Title: Homo sapiens TBC1D16 (TBC1 domain family member 16)

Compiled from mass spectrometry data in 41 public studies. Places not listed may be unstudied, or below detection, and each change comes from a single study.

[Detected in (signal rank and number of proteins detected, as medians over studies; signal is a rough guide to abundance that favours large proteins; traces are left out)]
* MNT-1 cells [no. 1700 of 5800 (2 studies, 1500 to 1900)]
* blastocyst [no. 2100 of 5800 (1 study)]
* germinal vesicle oocytes [no. 2600 of 6000 (1 study)]
* MEL202 R625G-DEG cells [no. 3200 of 7900 (1 study)]
* SK-MEL-28 cells [no. 3800 of 11000 (1 study)]
* sperm [no. 3700 of 6800 (2 studies, 3300 to 4100)]
* MelJuSo cells [no. 3700 of 6700 (1 study)]
* 2-cell embryo [no. 3600 of 6100 (1 study)]
* K029A cells [no. 4000 of 6600 (1 study)]
* A2780 cells [no. 4300 of 7300 (1 study)]
* melanoma cells [no. 4600 of 7400 (1 study)]
* KCNR cells [no. 5100 of 8700 (1 study)]
* D283 Med cells [no. 5400 of 9600 (1 study)]
* SH-SY5Y cells [no. 5300 of 9000 (4 studies, 3700 to 5400)]
* MAST109 cells [no. 5400 of 8700 (1 study)]
* Mast97 cells [no. 5400 of 8700 (1 study)]
* LS180 cells [no. 6000 of 11000 (1 study)]
* SK-MEL-2 cells [no. 5300 of 8000 (1 study)]
* iPSC-derived neurons [no. 5500 of 8100 (2 studies, 5300 to 5700)]
* NB1 cells [no. 5600 of 8300 (2 studies, 4400 to 6700)]
* kidney tubular epithelial cells [no. 5900 of 9200 (1 study)]
* induced pluripotent stem cells [no. 6100 of 9600 (1 study)]
* iPSC-derived dopaminergic neurons [no. 5900 of 8800 (1 study)]
* embryoid bodies [no. 6300 of 9500 (1 study)]
* MDA-MB-468 cells [no. 7200 of 11000 (1 study)]

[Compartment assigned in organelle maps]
* cytosol [NCI-H2009 cells, HEK293 cells]
* cytosol, including cytoskeleton [MCF7 cells, U251 cells]

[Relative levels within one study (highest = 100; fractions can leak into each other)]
* HCC70 cells 100, SK-BR-3 cells 91, HCC1187 cells 79, HCC1569 cells 70, down to BT-549 cells 56
* MDA-MB-157 cells 100, HCC1419 cells 39, MCF7 cells 30, SUM149PT cells 28, down to HCC38 cells 22
* MOLT-14 cells 100, MHH-CALL-3 cells 95, NALM-6 cells 91, CCRF-HSB-2 cells 85, down to COG-LL-356h cells 16

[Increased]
* human neural stem cells differentiated in culture for 14 days vs human neural stem cells in culture; 14 days of differentiation (PBS) vs undifferentiated: quantified only in PBS (n=3)
* H9 human embryonic stem cells differentiating into induced neurons by NGN2 induction; day 12 vs day 0 of neuronal differentiation: 1.5-fold (n=2)
* human iPSC-derived cells carrying doxycycline-inducible NGN2, cultured feeder-free; day 7 of neuronal induction vs undifferentiated iPSCs: 2.2-fold (n=3)
* human iPSC-derived cells carrying doxycycline-inducible NGN2, cultured feeder-free; day 14 of neuronal induction vs undifferentiated iPSCs: 2.4-fold (n=3)
* human KOLF2.1J iPSCs differentiated into neurons in culture; day 3 of neuronal differentiation vs undifferentiated iPSCs: 3.1-fold (n=5)
* human KOLF2.1J iPSCs differentiated into neurons in culture; day 7 of neuronal differentiation vs undifferentiated iPSCs: 1.7-fold (n=5)
* human ReNcell neural stem cells differentiated into neurons; day 3 vs day 0 of neuronal induction, 2D culture: 1.8-fold (n=2)
* human ReNcell neural stem cells differentiated into neurons; day 8 vs day 0 of neuronal induction, 2D culture: 1.6-fold (n=2)
* human ReNcell neural stem cells differentiated into neurons; day 18 vs day 0 of neuronal induction, 2D culture: 1.9-fold (n=2)

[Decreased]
* 10-week cortical organoids differentiated from human induced pluripotent stem cells vs human induced pluripotent stem cells (UCLiOO017-A-1 line); cortical organoids (IDMA medium) vs undifferentiated iPSCs: quantified only in iPSC (n=3)
* H9 human embryonic stem cells differentiating into induced neurons by NGN2 induction; day 1 vs day 0 of neuronal differentiation: 1.3-fold (n=2)
* human K029A melanoma cells; chronic BRAF-inhibitor resistant vs parental, both DMSO-treated: 14-fold (n=3)
* human LNCaP cells; compound T (48 h) vs DMSO: quantified only in LNCaP DMSO (n=3)
* human OMM2.5 uveal melanoma cells expressing Cas9 with a doxycycline-inducible CDS2 sgRNA; doxycycline-induced CDS2 knockout vs DMSO vehicle: 1.6-fold (n=3)
* human PC3 cells; compound T (48 h) vs DMSO: 2.4-fold (n=3)
* in vitro differentiated human SGBS adipocytes; 10 µM TBBPA vs DMSO (8 days): 2.5-fold (n=4)
* human SH-SY5Y neuroblastoma cells; differentiated vs undifferentiated, wild type: 1.8-fold (n=3)

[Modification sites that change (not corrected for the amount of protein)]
* S102 phosphorylation (Q8TBP0): human foreskin fibroblast HFF-1 cells; monkeypox virus infection (24 h) vs mock: 1.8-fold higher (n=5)
* S103 phosphorylation (Q8TBP0): human cardiac myocytes (HCM) in culture; 10% serum (10 min) vs untreated: 17-fold higher (n=4)
* S103 phosphorylation (Q8TBP0): human ML-1 cells; 10% serum (10 min) vs untreated: 7.4-fold higher (n=4)
* S118 phosphorylation (Q8TBP0): human cardiac myocytes (HCM) in culture; 10% serum (10 min) vs untreated: 16-fold higher (n=4)
* S118 phosphorylation (Q8TBP0): human ML-1 cells; 10% serum (10 min) vs untreated: 26-fold higher (n=4)
* S119 phosphorylation (Q8TBP0): differentiated human SGBS adipocytes at day 12; 2 µM rosiglitazone vs solvent control: 22-fold higher (n=4)
* S122 phosphorylation (Q8TBP0): human ML-1 cells; 10% serum (10 min) vs untreated: 14-fold lower (n=4)
* S147 phosphorylation (Q8TBP0): human BT-474 cells; 10% serum (10 min) vs untreated: 2.9-fold higher (n=4)
* S147 phosphorylation (Q8TBP0): human cardiac myocytes (HCM) in culture; 10% serum (10 min) vs untreated: 8.2-fold higher (n=4)
* S147 phosphorylation (Q8TBP0): human MIA PaCa-2 cells; 10% serum (10 min) vs untreated: 7.4-fold higher (n=4)
* S383 phosphorylation (Q8TBP0): human BT-474 cells; 10% serum (10 min) vs untreated: 3.1-fold higher (n=4)
* S383 phosphorylation (Q8TBP0): human cardiac myocytes (HCM) in culture; 10% serum (10 min) vs untreated: 2.4-fold higher (n=4)
* S383 phosphorylation (Q8TBP0): human DLD-1 cells; 10% serum (10 min) vs untreated: 4.5-fold higher (n=4)
* S383 phosphorylation (Q8TBP0): human HaCaT cells; 10% serum (10 min) vs untreated: 19-fold higher (n=4)
* S383 phosphorylation (Q8TBP0): human MCF7 breast cancer cells; EGF 5 nM (10 min) vs unstimulated in LTED cells: 17-fold higher (n=3)
* S383 phosphorylation (Q8TBP0): human ML-1 cells; 10% serum (10 min) vs untreated: 2-fold higher (n=4)
* S383 phosphorylation (Q8TBP0): human WM239a melanoma cells stably expressing BRAF V600E; trametinib (1 µM, 2 h) vs DMSO: 2.3-fold lower (n=4)
* S745 phosphorylation (Q8TBP0): differentiated human SGBS adipocytes at day 12; 2 µM rosiglitazone vs solvent control: 1.8-fold higher (n=4)
* T99 phosphorylation (Q8TBP0): human foreskin fibroblast HFF-1 cells; monkeypox virus infection (24 h) vs mock: 1.9-fold higher (n=5)